Carrier protein YMC2, mitochondrial (YMC2), Saccharomyces cerevisiae

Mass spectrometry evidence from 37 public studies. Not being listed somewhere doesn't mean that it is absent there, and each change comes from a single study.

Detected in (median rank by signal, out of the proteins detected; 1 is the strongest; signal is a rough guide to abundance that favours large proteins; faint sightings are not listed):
  cultured cells [no. 1800 of 3700 (28 studies, middle half 1400 to 2100)]

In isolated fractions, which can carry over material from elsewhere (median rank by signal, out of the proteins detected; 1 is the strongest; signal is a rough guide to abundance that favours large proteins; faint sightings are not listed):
  cultured cells, insoluble fraction [no. 520 of 3200 (1 study)]
  cultured cells, carbonate-washed membranes [no. 510 of 2900 (1 study)]
  cultured cells, mitochondria [no. 620 of 3500 (2 studies, 610 to 640)]
  cultured cells, vacuolar membrane [no. 620 of 2600 (1 study)]
  cultured cells, 3,000 g pellet [no. 1100 of 3900 (1 study)]

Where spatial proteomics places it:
  mitochondrion [yeast cells]

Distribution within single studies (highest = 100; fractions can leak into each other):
  fractions of cultured cells: ER membranes, Rtn1 immunoisolation 100, carbonate-washed membranes 96, crude membranes 45, whole 28
  fractions of cultured cells: 3,000 g pellet 100, 1,000 g pellet 89, 6,000 g pellet 35

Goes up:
  ymr1∆ inp53∆ mutant Saccharomyces cerevisiae cells; tryptophan-lacking vs tryptophan-containing medium, both in hydroxyurea: 2.2-fold (n=3)
  Saccharomyces cerevisiae cells; 2 h recovery vs YPE growth, wild type: 2.3-fold (n=3)
  Saccharomyces cerevisiae W303-derived yeast cells; pho81 deletion vs wild type, both under phosphate starvation: 2.1-fold (n=3)
  Saccharomyces cerevisiae W303-derived yeast cells; atg13 pho81 double deletion vs wild type, both under phosphate starvation: 2-fold (n=3)

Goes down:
  wild-type Saccharomyces cerevisiae cells grown in SCD medium; tunicamycin (4 h) vs untreated: 2.1-fold (n=4)
  wild-type Saccharomyces cerevisiae cells grown in SCD medium; tunicamycin (4 h) vs untreated, in rpn4 deletion cells: 1.8-fold (n=4)
  Saccharomyces cerevisiae cells; ethanol vs glucose as carbon source, wild type: quantified only in WT glucose (n=4)
  haploid Saccharomyces cerevisiae cells grown in SCD medium; prior heat shock vs no heat shock, 1 h glucose starvation: 1.6-fold (n=4)

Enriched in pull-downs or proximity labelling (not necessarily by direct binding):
  streptavidin pull-downs of desthiobiotin-labeled proteins from Saccharomyces cerevisiae cells; DestniID-Odc1 proximity labeling vs empty-vector control: quantified only in DestniID-Odc1 (n=3)
  streptavidin pull-downs of biotinylated proteins from isolated mitochondria of Saccharomyces cerevisiae; intermembrane space APEX vs no APEX, wild type: quantified only in WT IMS-APEX (n=4)

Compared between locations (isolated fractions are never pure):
  Saccharomyces cerevisiae cells expressing Elo3 bait grown in SCD complete medium; Elo3-isolated ER membranes vs whole cell lysate: 6.4-fold higher (n=3)
  Saccharomyces cerevisiae cells expressing Rtn1 bait grown in SCD complete medium; Rtn1-isolated ER membranes vs whole cell lysate: 6.2-fold higher (n=3)